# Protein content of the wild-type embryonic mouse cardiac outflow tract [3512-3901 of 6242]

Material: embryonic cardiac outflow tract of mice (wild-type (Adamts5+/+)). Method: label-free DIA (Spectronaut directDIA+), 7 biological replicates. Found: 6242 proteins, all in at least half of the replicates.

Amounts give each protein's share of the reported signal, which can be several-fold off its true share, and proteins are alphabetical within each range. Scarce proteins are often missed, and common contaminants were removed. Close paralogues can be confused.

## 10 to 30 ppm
* Mitochondrial potassium channel ATP-binding subunit (Abcb8) [Q9CXJ4]
* Acyl-coenzyme A thioesterase 1 (Acot1) [O55137]
* Peroxisomal acyl-coenzyme A oxidase 1 (Acox1) [Q9R0H0]
* Malonate--CoA ligase ACSF3, mitochondrial (Acsf3) [Q3URE1]
* ATPase family gene 2 protein homolog A (Afg2a) [Q3UMC0]
* 1-acyl-sn-glycerol-3-phosphate acyltransferase gamma (Agpat3) [Q9D517]
* Alpha-hemoglobin-stabilizing protein (Ahsp) [Q9CY02]
* A-kinase anchor protein 13 (Akap13) [E9Q394]
* Aldose reductase-related protein 2 (Akr1b8) [P45377]
* Aminomethyltransferase, mitochondrial (Amt) [Q8CFA2]
* Anaphase-promoting complex subunit 7 (Anapc7) [Q9WVM3]
* Angiopoietin-related protein 2 (Angptl2) [Q9R045]
* Anthrax toxin receptor 2 (Antxr2) [Q6DFX2]
* AP-3 complex subunit sigma-1 (Ap3s1) [Q9DCR2]
* Brefeldin A-inhibited guanine nucleotide-exchange protein 2 (Arfgef2) [A2A5R2]
* Rho GTPase-activating protein 18 (Arhgap18) [Q8K0Q5]
* ADP-ribosylation factor-like protein 6-interacting protein 6 (Arl6ip6) [Q8BH07]
* Armadillo repeat-containing X-linked protein 2 (Armcx2) [Q6A058]
* Asparagine synthetase [glutamine-hydrolyzing] (Asns) [Q61024]
* Asporin (Aspn) [Q99MQ4]
* Activating transcription factor 7-interacting protein 1 (Atf7ip) [Q7TT18]
* Ubiquitin-like-conjugating enzyme ATG3 (Atg3) [Q9CPX6]
* Ubiquitin-like modifier-activating enzyme ATG7 (Atg7) [Q9D906]
* Endoplasmic reticulum transmembrane helix translocase (Atp13a1) [Q9EPE9]
* Sarcoplasmic/endoplasmic reticulum calcium ATPase 3 (Atp2a3) [Q64518]
* Beta-1,3-glucosyltransferase (B3glct) [Q8BHT6]
* Beta-1,4-galactosyltransferase 1 (B4galt1) [P15535]
* B-cell receptor-associated protein 29 (Bcap29) [Q61334]
* Biogenesis of lysosome-related organelles complex 1 subunit 1 (Bloc1s1) [O55102]
* Bromodomain-containing protein 7 (Brd7) [O88665]
* BRO1 domain-containing protein BROX (Brox) [Q8K2Q7]
* Bone marrow stromal antigen 2 (Bst2) [Q8R2Q8]
* Carnosine N-methyltransferase (Carnmt1) [Q80UY1]
* Caspase-7 (Casp7) [P97864]
* Zinc finger protein castor homolog 1 (Casz1) [Q9CWL2]
* E3 ubiquitin-protein ligase CBL (Cbl) [P22682]
* Chromobox protein homolog 8 (Cbx8) [Q9QXV1]
* G2/mitotic-specific cyclin-B1 (Ccnb1) [P24860]
* CD151 antigen (Cd151) [O35566]
* Leukocyte surface antigen CD47 (Cd47) [Q61735]
* Complement decay-accelerating factor, GPI-anchored (Cd55) [Q61475]
* Cyclin-dependent kinase 5 (Cdk5) [P49615]
* CDKN2AIP N-terminal-like protein (Cdkn2aipnl) [Q9D211]
* Phosphatidate cytidylyltransferase 2 (Cds2) [Q99L43]
* Chromodomain Y-like protein (Cdyl) [Q9WTK2]
* Protein CEBPZOS (Cebpzos) [Q8BTE5]
* Complement factor B (Cfb) [P04186]
* Chromatin assembly factor 1 subunit A (Chaf1a) [Q9QWF0]
* Charged multivesicular body protein 5 (Chmp5) [Q9D7S9]
* Chromatin accessibility complex protein 1 (Chrac1) [Q9JKP8]
* Protein CIP2A (Cip2a) [Q8BWY9]
* CDGSH iron-sulfur domain-containing protein 1 (Cisd1) [Q91WS0]
* Cyclin-dependent kinases regulatory subunit 1 (Cks1b) [P61025]
* CLIP-associating protein 2 (Clasp2) [Q8BRT1]
* CLK4-associating serine/arginine rich protein (Clasrp) [Q8CFC7]
* Chloride channel CLIC-like protein 1 (Clcc1) [Q99LI2]
* CCR4-NOT transcription complex subunit 11 (Cnot11) [Q9CWN7]
* CCR4-NOT transcription complex subunit 3 (Cnot3) [Q8K0V4]
* CCR4-NOT transcription complex subunit 9 (Cnot9) [Q9JKY0]
* Bifunctional coenzyme A synthase (Coasy) [Q9DBL7]
* Conserved oligomeric Golgi complex subunit 1 (Cog1) [Q9Z160]
* Conserved oligomeric Golgi complex subunit 7 (Cog7) [Q3UM29]
* Collagen alpha-2(V) chain (Col5a2) [Q3U962]
* Collagen alpha-6(VI) chain (Col6a6) [Q8C6K9]
* Coatomer subunit zeta-2 (Copz2) [Q9JHH9]
* Carboxypeptidase D (Cpd) [O89001]
* Di-N-acetylchitobiase (Ctbs) [Q8R242]
* CTD nuclear envelope phosphatase 1 (Ctdnep1) [Q3TP92]
* Beta-catenin-interacting protein 1 (Ctnnbip1) [Q9JJN6]
* Homeobox protein cut-like 1 (Cux1) [P53564]
* Cytochrome b-245 chaperone 1 (Cybc1) [Q3TYS2]
* Cytohesin-3 (Cyth3) [O08967]
* Death-associated protein kinase 3 (Dapk3) [O54784]
* DCN1-like protein 1 (Dcun1d1) [Q9QZ73]
* ATP-dependent RNA helicase DDX54 (Ddx54) [Q8K4L0]
* Decreased expression in renal and prostate cancer protein (Derpc) [P0CG14]
* Dehydrogenase/reductase SDR family member 13 (Dhrs13) [Q5SS80]
* ATP-dependent DNA/RNA helicase DHX36 (Dhx36) [Q8VHK9]
* Disco-interacting protein 2 homolog B (Dip2b) [Q3UH60]
* Dynein axonemal assembly factor 10 (Dnaaf10) [Q8BGF3]
* DnaJ homolog subfamily A member 4 (Dnaja4) [Q9JMC3]
* Dynamin-1 (Dnm1) [P39053]
* Desmocollin-2 (Dsc2) [P55292]
* Thymidylate kinase (Dtymk) [P97930]
* Dual specificity protein phosphatase 23 (Dusp23) [Q6NT99]
* Dynein light chain Tctex-type 3 (Dynlt3) [P56387]
* Ethylmalonyl-CoA decarboxylase (Echdc1) [Q9D9V3]
* Selenocysteine-specific elongation factor (Eefsec) [Q9JHW4]
* Ephrin-B2 (Efnb2) [P52800]
* Eukaryotic translation initiation factor 2 subunit 3, Y-linked (Eif2s3y) [Q9Z0N2]
* EMILIN-2 (Emilin2) [Q8K482]
* Echinoderm microtubule-associated protein-like 1 (Eml1) [Q05BC3]
* Bis(5'-adenosyl)-triphosphatase enpp4 (Enpp4) [Q8BTJ4]
* Alpha-endosulfine (Ensa) [P60840]
* Transcription and mRNA export factor ENY2 (Eny2) [Q9JIX0]
* Erlin-1 (Erlin1) [Q91X78]
* Endothelial cell-selective adhesion molecule (Esam) [Q925F2]
* Exocyst complex component 8 (Exoc8) [Q6PGF7]
* Exosome complex component CSL4 (Exosc1) [Q9DAA6]
* Exosome complex component RRP45 (Exosc9) [Q9JHI7]
* Oxaloacetate tautomerase Fahd2a, mitochondrial (Fahd2a) [Q3TC72]
* Fatty acyl-CoA reductase 1 (Far1) [Q922J9]
* Fibronectin type III domain-containing protein 3B (Fndc3b) [Q6NWW9]
* Friend virus susceptibility protein 1 (Fv1) [P70213]
* Frizzled-1 (Fzd1) [O70421]
* Frizzled-2 (Fzd2) [Q9JIP6]
* GA-binding protein alpha chain (Gabpa) [Q00422]
* Glutamate--cysteine ligase catalytic subunit (Gclc) [P97494]
* Gem-associated protein 5 (Gemin5) [Q8BX17]
* Glucose-induced degradation protein 8 homolog (Gid8) [Q9D7M1]
* G kinase-anchoring protein 1 (Gkap1) [Q9JMB0]
* Guanine nucleotide-binding protein subunit beta-4 (Gnb4) [P29387]
* General transcription factor 3C polypeptide 2 (Gtf3c2) [Q8BL74]
* PTB domain-containing engulfment adapter protein 1 (Gulp1) [Q8K2A1]
* Histidine--tRNA ligase, mitochondrial (Hars2) [Q99KK9]
* HBS1-like protein (Hbs1l) [Q69ZS7]
* Protein HGH1 homolog (Hgh1) [Q8C3I8]
* Heparan-alpha-glucosaminide N-acetyltransferase (Hgsnat) [Q3UDW8]
* HIG1 domain family member 1A, mitochondrial (Higd1a) [Q9JLR9]
* Protein Hikeshi (Hikeshi) [Q9DD02]
* Adenosine 5'-monophosphoramidase HINT3 (Hint3) [Q9CPS6]
* Heme oxygenase 1 (Hmox1) [P14901]
* Histone PARylation factor 1 (Hpf1) [Q8CFE2]
* GTPase HRas (Hras) [Q61411]
* Iron-sulfur cluster assembly factor IBA57, mitochondrial (Iba57) [Q8CAK1]
* Intraflagellar transport protein 25 homolog (Ift25) [Q9D6H2]
* Insulin-like growth factor 1 receptor (Igf1r) [Q60751]
* Inositol polyphosphate 1-phosphatase (Inpp1) [P49442]
* Integrator complex subunit 10 (Ints10) [Q8K2A7]
* Integrator complex subunit 5 (Ints5) [Q8CHT3]
* Immunity-related GTPase family M protein 1 (Irgm1) [Q60766]
* Immunoglobulin superfamily containing leucine-rich repeat protein (Islr) [Q6GU68]
* Isochorismatase domain-containing protein 2A (Isoc2a) [P85094]
* Junctional adhesion molecule C (Jam3) [Q9D8B7]
* Lysine-specific demethylase 2A (Kdm2a) [P59997]
* Lysine-specific demethylase 3B (Kdm3b) [Q6ZPY7]
* Kelch-like ECH-associated protein 1 (Keap1) [Q9Z2X8]
* Uncharacterized protein KIAA1671 (Kiaa1671) [Q8BRV5]
* Uncharacterized protein KIAA2013 (Kiaa2013) [Q91X21]
* Kinesin-like protein KIF1A (Kif1a) [P33173]
* Kinesin-like protein KIF1B (Kif1b) [Q60575]
* Chromosome-associated kinesin KIF4 (Kif4) [P33174]
* KIF-binding protein (Kifbp) [Q6ZPU9]
* Kin of IRRE-like protein 1 (Kirrel1) [Q80W68]
* Kinetochore-associated protein 1 (Kntc1) [Q8C3Y4]
* L-2-hydroxyglutarate dehydrogenase, mitochondrial (L2hgdh) [Q91YP0]
* Ragulator complex protein LAMTOR4 (Lamtor4) [Q8CF66]
* Galectin-related protein (Lgalsl) [Q8VED9]
* Phospholysine phosphohistidine inorganic pyrophosphate phosphatase (Lhpp) [Q9D7I5]
* Lethal(2) giant larvae protein homolog 1 (Llgl1) [Q80Y17]
* Lysyl oxidase homolog 2 (Loxl2) [P58022]
* Leucine-rich repeat-containing protein 10 (Lrrc10) [Q8K3W2]
* Leucine-rich repeat-containing protein 20 (Lrrc20) [Q8CI70]
* Lymphocyte-specific protein 1 (Lsp1) [P19973]
* Latent-transforming growth factor beta-binding protein 2 (Ltbp2) [O08999]
* Mitotic spindle assembly checkpoint protein MAD1 (Mad1l1) [Q9WTX8]
* E3 ubiquitin-protein transferase MAEA (Maea) [Q4VC33]
* Alpha-mannosidase 2C1 (Man2c1) [Q91W89]
* Methionine--tRNA ligase, mitochondrial (Mars2) [Q499X9]
* MAU2 chromatid cohesion factor homolog (Mau2) [Q9D2X5]
* Mediator of RNA polymerase II transcription subunit 1 (Med1) [Q925J9]
* Mediator of RNA polymerase II transcription subunit 23 (Med23) [Q80YQ2]
* Myocyte-specific enhancer factor 2A (Mef2a) [Q60929]
* Homeobox protein Meis2 (Meis2) [P97367]
* 7SK snRNA methylphosphate capping enzyme (Mepce) [Q8K3A9]
* RNA-binding E3 ubiquitin-protein ligase MEX3C (Mex3c) [Q05A36]
* Mitochondrial fission factor (Mff) [Q6PCP5]
* [F-actin]-monooxygenase MICAL3 (Mical3) [Q8CJ19]
* Calcium uptake protein 1, mitochondrial (Micu1) [Q8VCX5]
* Calcium uptake protein 2, mitochondrial (Micu2) [Q8CD10]
* Multiple inositol polyphosphate phosphatase 1 (Minpp1) [Q9Z2L6]
* Myeloid leukemia factor 1 (Mlf1) [Q9QWV4]
* ER membrane protein complex subunit 5 (Mmgt1) [Q8K273]
* MOB kinase activator 2 (Mob2) [Q8VI63]
* Motile sperm domain-containing protein 2 (Mospd2) [Q9CWP6]
* 3-mercaptopyruvate sulfurtransferase (Mpst) [Q99J99]
* Large ribosomal subunit protein uL4m (Mrpl4) [Q9DCU6]
* Large ribosomal subunit protein mL53 (Mrpl53) [Q9D1H8]
* Small ribosomal subunit protein uS12m (Mrps12) [O35680]
* Small ribosomal subunit protein uS15m (Mrps15) [Q9DC71]
* Small ribosomal subunit protein bS18m (Mrps18c) [Q8R2L5]
* Small ribosomal subunit protein mS35 (Mrps35) [Q8BJZ4]
* Small ribosomal subunit protein bS6m (Mrps6) [P58064]
* Metastasis-associated protein MTA3 (Mta3) [Q924K8]
* Multivesicular body subunit 12A (Mvb12a) [Q78HU3]
* Matrix-remodeling-associated protein 7 (Mxra7) [Q9CZH7]
* NGFI-A-binding protein 1 (Nab1) [Q61122]
* Neurobeachin (Nbea) [Q9EPN1]
* Neurochondrin (Ncdn) [Q9Z0E0]
* NADH dehydrogenase [ubiquinone] 1 alpha subcomplex subunit 4-like 2 (Ndufa4l2) [Q4FZG9]
* Acyl carrier protein, mitochondrial (Ndufab1) [Q9CR21]
* E3 ubiquitin-protein ligase NEDD4-like (Nedd4l) [Q8CFI0]
* Negative elongation factor A (Nelfa) [Q8BG30]
* Nuclear transcription factor Y subunit gamma (Nfyc) [P70353]
* Na(+)/H(+) exchange regulatory cofactor NHE-RF2 (Nherf2) [Q9JHL1]
* Protein Niban 1 (Niban1) [Q3UW53]
* Homeobox protein Nkx-2.5 (Nkx2-5) [P42582]
* Notchless protein homolog 1 (Nle1) [Q8VEJ4]
* Nucleolar complex protein 3 homolog (Noc3l) [Q8VI84]
* Nucleolar protein 6 (Nol6) [Q8R5K4]
* Ribosyldihydronicotinamide dehydrogenase [quinone] (Nqo2) [Q9JI75]
* Nuclear receptor subfamily 2 group C member 2 (Nr2c2) [P49117]
* Death domain-containing membrane protein NRADD (Nradd) [Q8CJ26]
* Ribosome biogenesis protein NSA2 homolog (Nsa2) [Q9CR47]
* Sterol-4-alpha-carboxylate 3-dehydrogenase, decarboxylating (Nsdhl) [Q9R1J0]
* Bis(5'-nucleosyl)-tetraphosphatase [asymmetrical] (Nudt2) [P56380]
* FMR1-interacting protein NUFIP2 (Nufip2) [Q5F2E7]
* Protein numb homolog (Numb) [Q9QZS3]
* Nucleoporin Nup43 (Nup43) [P59235]
* OCIA domain-containing protein 2 (Ociad2) [Q9D8W7]
* 2-oxoglutarate and iron-dependent oxygenase domain-containing protein 3 (Ogfod3) [Q9D136]
* Olfactomedin-like protein 2B (Olfml2b) [Q3V1G4]
* Protein OS-9 (Os9) [Q8K2C7]
* Oxidoreductase NAD-binding domain-containing protein 1 (Oxnad1) [Q8VE38]
* Endoplasmic reticulum protein SC65 (P3h4) [Q8K2B0]
* p21-activated protein kinase-interacting protein 1 (Pak1ip1) [Q9DCE5]
* Serine/threonine-protein kinase PAK 4 (Pak4) [Q8BTW9]
* Mitochondrial import inner membrane translocase subunit TIM16 (Pam16) [Q9CQV1]
* Poly(A) polymerase alpha (Papola) [Q61183]
* Pterin-4-alpha-carbinolamine dehydratase (Pcbd1) [P61458]
* Myomegalin (Pde4dip) [Q80YT7]
* Platelet-derived growth factor receptor beta (Pdgfrb) [P05622]
* Pescadillo homolog (Pes1) [Q9EQ61]
* Peroxisomal membrane protein PEX14 (Pex14) [Q9R0A0]
* Geranylgeranyl transferase type-1 subunit beta (Pggt1b) [Q8BUY9]
* Glucose 1,6-bisphosphate synthase (Pgm2l1) [Q8CAA7]
* Phosphatase and actin regulator 4 (Phactr4) [Q501J7]
* Polyhomeotic-like protein 2 (Phc2) [Q9QWH1]
* Cytosolic phospholipase A2 (Pla2g4a) [P47713]
* Pleckstrin homology domain-containing family A member 6 (Plekha6) [Q7TQG1]
* Phospholipid phosphatase 3 (Plpp3) [Q99JY8]
* Protein PML (Pml) [Q60953]
* Bifunctional polynucleotide phosphatase/kinase (Pnkp) [Q9JLV6]
* Protein O-glucosyltransferase 3 (Poglut3) [G5E897]
* DNA polymerase alpha subunit B (Pola2) [P33611]
* DNA-directed RNA polymerase III subunit RPC2 (Polr3b) [P59470]
* DNA-directed RNA polymerase III subunit RPC3 (Polr3c) [Q9D483]
* Nuclear envelope pore membrane protein POM 121 (Pom121) [Q8K3Z9]
* Phosphopantothenate--cysteine ligase (Ppcs) [Q8VDG5]
* Peptidyl-prolyl cis-trans isomerase-like 3 (Ppil3) [Q9D6L8]
* Inositol hexakisphosphate and diphosphoinositol-pentakisphosphate kinase 2 (Ppip5k2) [Q6ZQB6]
* Serine/threonine-protein phosphatase 2A 65 kDa regulatory subunit A beta isoform (Ppp2r1b) [Q7TNP2]
* Serine/threonine-protein phosphatase 6 regulatory subunit 1 (Ppp6r1) [Q7TSI3]
* Palmitoyl-protein thioesterase 1 (Ppt1) [O88531]
* Prolyl endopeptidase-like (Prepl) [Q8C167]
* Protein arginine N-methyltransferase 7 (Prmt7) [Q922X9]
* Prostaglandin reductase 1 (Ptgr1) [Q91YR9]
* Pleiotrophin (Ptn) [P63089]
* Pseudouridylate synthase 1 homolog (Pus1) [Q9WU56]
* Apoptosis-associated speck-like protein containing a CARD (Pycard) [Q9EPB4]
* Pyrroline-5-carboxylate reductase 1, mitochondrial (Pycr1) [Q922W5]
* Nicotinate-nucleotide pyrophosphorylase [carboxylating] (Qprt) [Q91X91]
* Ras-related protein Rab-13 (Rab13) [Q9DD03]
* Ras-related protein Rab-3A (Rab3a) [P63011]
* Rab GTPase-binding effector protein 1 (Rabep1) [O35551]
* Rab GTPase-binding effector protein 2 (Rabep2) [Q91WG2]
* Rab-like protein 2A (Rabl2) [E9Q9D5]
* Ran-binding protein 10 (Ranbp10) [Q6VN19]
* Ras-related protein Rap-2b (Rap2b) [P61226]
* E3 ubiquitin-protein ligase RBBP6 (Rbbp6) [P97868]
* RanBP-type and C3HC4-type zinc finger-containing protein 1 (Rbck1) [Q9WUB0]
* RNA-binding protein 20 (Rbm20) [Q3UQS8]
* RNA-binding protein 27 (Rbm27) [Q5SFM8]
* RNA-binding protein 42 (Rbm42) [Q91V81]
* RNA 3'-terminal phosphate cyclase-like protein (Rcl1) [Q9JJT0]
* Riboflavin kinase (Rfk) [Q8CFV9]
* Receptor-interacting serine/threonine-protein kinase 1 (Ripk1) [Q60855]
* Rho family-interacting cell polarization regulator 1 (Ripor1) [Q68FE6]
* E3 ubiquitin-protein ligase RNF213 (Rnf213) [E9Q555]
* RING finger protein 214 (Rnf214) [Q8BFU3]
* E3 ubiquitin-protein ligase RNF31 (Rnf31) [Q924T7]
* Replication protein A 32 kDa subunit (Rpa2) [Q62193]
* Ribosomal protein S6 kinase beta-1 (Rps6kb1) [Q8BSK8]
* Regulatory-associated protein of mTOR (Rptor) [Q8K4Q0]
* Rhotekin (Rtkn) [Q8C6B2]
* RUN and FYVE domain-containing protein 1 (Rufy1) [Q8BIJ7]
* RUS family member 1 (Rusf1) [Q91W34]
* Protein S100-A1 (S100a1) [P56565]
* Protein SAAL1 (Saal1) [Q9D2C2]
* SR-related and CTD-associated factor 8 (Scaf8) [Q6DID3]
* Secretory carrier-associated membrane protein 2 (Scamp2) [Q9ERN0]
* Secernin-2 (Scrn2) [Q8VCA8]
* Selenoprotein F (Selenof) [Q9ERR7]
* Antithrombin-III (Serpinc1) [P32261]
* Pigment epithelium-derived factor (Serpinf1) [P97298]
* Histone-lysine N-methyltransferase SETD7 (Setd7) [Q8VHL1]
* Swi5-dependent recombination DNA repair protein 1 homolog (Sfr1) [Q8BP27]
* Secreted frizzled-related protein 2 (Sfrp2) [P97299]
* Epsilon-sarcoglycan (Sgce) [O70258]
* Sphingosine-1-phosphate phosphatase 1 (Sgpp1) [Q9JI99]
* SH3 domain-binding protein 1 (Sh3bp1) [P55194]
* Suppressor of IKBKE 1 (Sike1) [Q9CPR7]
* Tyrosine-protein phosphatase non-receptor type substrate 1 (Sirpa) [P97797]
* NAD-dependent protein deacylase sirtuin-5, mitochondrial (Sirt5) [Q8K2C6]
* Neutral amino acid transporter A (Slc1a4) [O35874]
* Mitochondrial glutamate carrier 1 (Slc25a22) [Q9D6M3]
* Equilibrative nucleoside transporter 1 (Slc29a1) [Q9JIM1]
* Solute carrier family 35 member B1 (Slc35b1) [P97858]
* Slit homolog 2 protein (Slit2) [Q9R1B9]
* Pre-mRNA-splicing factor SLU7 (Slu7) [Q8BHJ9]
* Mothers against decapentaplegic homolog 4 (Smad4) [P97471]
* Mothers against decapentaplegic homolog 5 (Smad5) [P97454]
* Stromal membrane-associated protein 2 (Smap2) [Q7TN29]
* SWI/SNF-related matrix-associated actin-dependent regulator of chromatin subfamily D member 1 (Smarcd1) [Q61466]
* Nonsense-mediated mRNA decay factor SMG8 (Smg8) [Q8VE18]
* Survival of motor neuron-related-splicing factor 30 (Smndc1) [Q8BGT7]
* Histone-lysine N-methyltransferase SMYD3 (Smyd3) [Q9CWR2]
* Vacuolar-sorting protein SNF8 (Snf8) [Q9CZ28]
* U4/U6.U5 small nuclear ribonucleoprotein 27 kDa protein (Snrnp27) [Q8K194]
* Cytospin-B (Specc1) [Q5SXY1]
* Striated muscle-specific serine/threonine-protein kinase (Speg) [Q62407]
* Spindlin-1 (Spin1) [Q61142]
* Signal recognition particle 19 kDa protein (Srp19) [Q9D7A6]
* Single-stranded DNA-binding protein 3 (Ssbp3) [Q9D032]
* Signal transducing adapter molecule 2 (Stam2) [O88811]
* Signal transducer and activator of transcription 1 (Stat1) [P42225]
* STING ER exit protein (Steep1) [Q8VDP2]
* Stromal interaction molecule 1 (Stim1) [P70302]
* Striatin-interacting proteins 2 (Strip2) [Q8C9H6]
* Syntaxin-binding protein 3 (Stxbp3) [Q60770]
* Syntaxin-binding protein 6 (Stxbp6) [Q8R3T5]
* Inactive C-alpha-formylglycine-generating enzyme 2 (Sumf2) [Q8BPG6]
* Surfeit locus protein 1 (Surf1) [P09925]
* Sushi domain-containing protein 2 (Susd2) [Q9DBX3]
* Polycomb protein Suz12 (Suz12) [Q80U70]
* Synapse-associated protein 1 (Syap1) [Q9D5V6]
* Synaptogyrin-1 (Syngr1) [O55100]
* Serine/threonine-protein kinase TAO1 (Taok1) [Q5F2E8]
* RISC-loading complex subunit TARBP2 (Tarbp2) [P97473]
* TBC1 domain family member 23 (Tbc1d23) [Q8K0F1]
* TBC1 domain family member 24 (Tbc1d24) [Q3UUG6]
* TBC1 domain family member 9B (Tbc1d9b) [Q5SVR0]
* Tubulin-specific chaperone E (Tbce) [Q8CIV8]
* F-box-like/WD repeat-containing protein TBL1X (Tbl1x) [Q9QXE7]
* T-box transcription factor TBX20 (Tbx20) [Q9ES03]
* G/T mismatch-specific thymine DNA glycosylase (Tdg) [P56581]
* Tuftelin-interacting protein 11 (Tfip11) [Q9ERA6]
* Thrombospondin-4 (Thbs4) [Q9Z1T2]
* tRNA (guanine(6)-N(2))-methyltransferase THUMP3 (Thumpd3) [P97770]
* Thymocyte nuclear protein 1 (Thyn1) [Q91YJ3]
* Cytotoxic granule associated RNA binding protein TIA1 (Tia1) [P52912]
* Protein timeless homolog (Timeless) [Q9R1X4]
* Mitochondrial import inner membrane translocase subunit Tim29 (Timm29) [Q8BGX2]
* Triokinase/FMN cyclase (Tkfc) [Q8VC30]
* Transmembrane protein 161A (Tmem161a) [Q8VCA6]
* Transmembrane protein 19 (Tmem19) [Q91W52]
* Transmembrane protein 41B (Tmem41b) [Q8K1A5]
* Mechanosensitive cation channel TMEM63B (Tmem63b) [Q3TWI9]
* Transportin-2 (Tnpo2) [Q99LG2]
* EKC/KEOPS complex subunit Tp53rkb (Tp53rkb) [Q99PW4]
* Tripeptidyl-peptidase 1 (Tpp1) [O89023]
* Translocating chain-associated membrane protein 2 (Tram2) [Q924Z5]
* Trafficking protein particle complex subunit 1 (Trappc1) [Q5NCF2]
* Trafficking protein particle complex subunit 4 (Trappc4) [Q9ES56]
* E3 ubiquitin-protein ligase TRIM32 (Trim32) [Q8CH72]
* E3 ubiquitin-protein ligase TRIM33 (Trim33) [Q99PP7]
* tRNA methyltransferase 10 homolog C (Trmt10c) [Q3UFY8]
* Transformation/transcription domain-associated protein (Trrap) [Q80YV3]
* tRNA-splicing endonuclease subunit Sen54 (Tsen54) [Q8C2A2]
* Tetraspanin-6 (Tspan6) [O70401]
* Pre-rRNA-processing protein TSR2 homolog (Tsr2) [Q8C8T8]
* Gamma-tubulin complex component 3 (Tubgcp3) [P58854]
* Uveal autoantigen with coiled-coil domains and ankyrin repeats (Uaca) [Q8CGB3]
* E3 ubiquitin-protein ligase UBR3 (Ubr3) [Q5U430]
* Putative E3 ubiquitin-protein ligase UBR7 (Ubr7) [Q8BU04]
* E3 ubiquitin-protein ligase UHRF1 (Uhrf1) [Q8VDF2]
* E3 ubiquitin-protein ligase UHRF2 (Uhrf2) [Q7TMI3]
* Uroplakin-3b (Upk3b) [Q80YF6]
* Ubiquinol-cytochrome c reductase complex assembly factor 5 (Uqcc5) [Q8C1Q6]
* Ubiquitin carboxyl-terminal hydrolase 8 (Usp8) [Q80U87]
* U3 small nucleolar RNA-associated protein 18 homolog (Utp18) [Q5SSI6]
* Protein VAC14 homolog (Vac14) [Q80WQ2]
* Protein virilizer homolog (Virma) [A2AIV2]
* Vacuolar protein sorting-associated protein 26C (Vps26c) [O35075]
* Vacuolar protein sorting-associated protein 37C (Vps37c) [Q8R105]
* Wings apart-like protein homolog (Wapl) [Q65Z40]
* WD repeat and FYVE domain-containing protein 1 (Wdfy1) [E9Q4P1]
* WD repeat and FYVE domain-containing protein 3 (Wdfy3) [Q6VNB8]
* WD repeat-containing protein 11 (Wdr11) [Q8K1X1]
* WD repeat-containing protein 46 (Wdr46) [Q9Z0H1]
* WD repeat-containing protein 74 (Wdr74) [Q8VCG3]
* Protein Wiz (Wiz) [O88286]
* Xaa-Pro aminopeptidase 3 (Xpnpep3) [B7ZMP1]
* Xyloside xylosyltransferase 1 (Xxylt1) [Q3U4G3]
* Protein YIPF4 (Yipf4) [Q8C407]
* Zinc finger C2HC domain-containing protein 1A (Zc2hc1a) [Q8BJH1]
* Zinc finger CCCH domain-containing protein 11A (Zc3h11a) [Q6NZF1]
* Zinc finger CCCH domain-containing protein 4 (Zc3h4) [Q6ZPZ3]
* Zinc finger C3HC-type protein 1 (Zc3hc1) [Q80YV2]
* Zinc finger MYM-type protein 4 (Zmym4) [A2A791]